# ahcY1 (Adenosylhomocysteinase), Rhizobium favelukesii

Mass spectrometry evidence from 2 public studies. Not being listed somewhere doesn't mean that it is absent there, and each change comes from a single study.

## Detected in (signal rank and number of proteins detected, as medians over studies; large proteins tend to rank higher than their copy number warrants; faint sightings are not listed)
cultured cells — no. 89 of 3300 (1 study)

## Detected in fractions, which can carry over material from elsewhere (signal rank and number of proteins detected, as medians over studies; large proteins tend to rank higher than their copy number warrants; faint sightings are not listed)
cultured cells, cytosol — no. 56 of 1800 (1 study)
cultured cells, membranes — no. 140 of 2800 (1 study)
cultured cells, culture medium — no. 210 of 1000 (1 study)